# Signal-transducing adaptor protein 1 (STAP1), Homo sapiens

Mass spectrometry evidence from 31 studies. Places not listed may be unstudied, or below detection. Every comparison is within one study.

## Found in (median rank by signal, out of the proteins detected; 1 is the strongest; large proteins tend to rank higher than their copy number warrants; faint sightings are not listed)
* OCI-Ly1 cells  no. 1300 of 7900 (1 study)
* NALM-6 cells  no. 2000 of 8100 (1 study)
* Ramos cells  no. 1900 of 5400 (4 studies, 1400 to 2300)
* chronic lymphocytic leukemia cells  no. 2100 of 3800 (3 studies, 1600 to 2100)
* skin-derived mast cells  no. 2300 of 4100 (1 study)
* TEX cells  no. 3300 of 6800 (1 study)
* mobilized peripheral blood CD34+ cells  no. 3700 of 8300 (1 study)
* T cells  no. 3000 of 5100 (1 study)
* peripheral blood mononuclear cells  no. 3300 of 5700 (2 studies, 2300 to 4400)
* bone marrow plasma cells  no. 3400 of 5900 (1 study)
* KG-1a cells  no. 3700 of 6000 (1 study)
* MM.1S cells  no. 4200 of 6500 (2 studies, 3100 to 5300)
* UT-7 cells  no. 4000 of 5900 (1 study)
* U937 cells  no. 4600 of 7300 (1 study)
* leukemic stem/progenitor cells  no. 5300 of 7800 (1 study)

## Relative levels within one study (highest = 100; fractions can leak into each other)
* haematopoietic and lymphoid cancer cell lines 100, pleura cancer cell lines 14, central nervous system cancer cell lines 12, bone cancer cell lines 11, down to thyroid cancer cells 5
* NALM-6 cells 100, MN-60 cells 74, 380 cells 59, TALL-104 cells 54, down to 697 cells 4
* K562 cells 100, MOLM-16 cells 19, NOMO-1 cells 18

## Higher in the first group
* 14 days on 2D polystyrene vs day 0, in CD34-positive hematopoietic stem cells from mobilized peripheral blood of healthy donors, expanded in vitro: 2.6-fold (n=4)
* 14 days on 3D PDMS scaffolds vs day 0, in CD34-positive hematopoietic stem cells from mobilized peripheral blood of healthy donors, expanded in vitro: 2.3-fold (n=4)
* M1 polarization (LPS + IFN-gamma) vs M2 polarization (IL-4 + IL-13), in in vitro polarized macrophages derived from blood monocytes of healthy donors: quantified only in M1 macrophages (n=3)
* reconditioning with whole blood vs decellularized, in tissue-engineered human veins: 1.8-fold (n=15)

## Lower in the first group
* EBV infection (2 days) vs uninfected, in primary B cells isolated from human peripheral blood and cultured: 1.4-fold (n=3)
* EBV infection (14 days) vs uninfected, in primary B cells isolated from human peripheral blood and cultured: 1.5-fold (n=3)
* EBV infection (28 days) vs uninfected, in primary B cells isolated from human peripheral blood and cultured: 2-fold (n=3)
* 48 h after BCR stimulation vs before stimulation, in primary chronic lymphocytic leukemia B cells from peripheral blood of patients, cultured ex vivo: 1.9-fold (n=6)
* 96 h after BCR stimulation vs before stimulation, in primary chronic lymphocytic leukemia B cells from peripheral blood of patients, cultured ex vivo: 2.7-fold (n=6)
* venetoclax-azacitidine resistant subline vs parental, in human HL-60 acute myeloid leukemia cells: 2-fold (n=4)
* classical Hodgkin lymphoma cells vs small lymphocytic lymphoma cells, in laser-microdissected cells from FFPE lymph node tissue of a patient with composite lymphoma: 3.5-fold (n=4, technical repeats)

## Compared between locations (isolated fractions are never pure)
* nucleus vs cytosol, resting cells, in Homo sapiens CD4+ T cells: 2.8-fold lower (n=3)
* membrane/organelle fraction vs cytosol, resting cells, in Homo sapiens CD4+ T cells: 2.2-fold lower (n=3)

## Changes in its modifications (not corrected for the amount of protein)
* S206 phosphorylation (Q9ULZ2): SCF (30 min) vs untreated, in human skin-derived mast cells cultured from skin: 1.7-fold lower (n=3)
* S206 phosphorylation (Q9ULZ2): SCF (30 min) vs untreated, in human skin-derived mast cells cultured from foreskin tissue: 1.7-fold lower (n=3)
* S212 phosphorylation (Q9ULZ2): 30 min anti-IgM stimulation vs unstimulated, both with DMSO solvent, in human BL-2 Burkitt lymphoma cells: 1.8-fold higher (n=2)
* S285 phosphorylation (Q9ULZ2): 30 min anti-IgM stimulation vs unstimulated, both with DMSO solvent, in human BL-2 Burkitt lymphoma cells: 2.1-fold higher (n=2)
* T156 phosphorylation (Q9ULZ2): 30 min anti-IgM stimulation vs unstimulated, both with DMSO solvent, in human BL-2 Burkitt lymphoma cells: 2.4-fold higher (n=2)
* Y168 phosphorylation (Q9ULZ2): 30 min anti-IgM stimulation vs unstimulated, both with DMSO solvent, in human BL-2 Burkitt lymphoma cells: 1.9-fold higher (n=2)
* Y65 tyrosine phosphorylation (Q9ULZ2): CSK inhibitor (120 min) vs DMSO, in human DOHH2 B-cell lymphoma cells: 2-fold lower (n=3)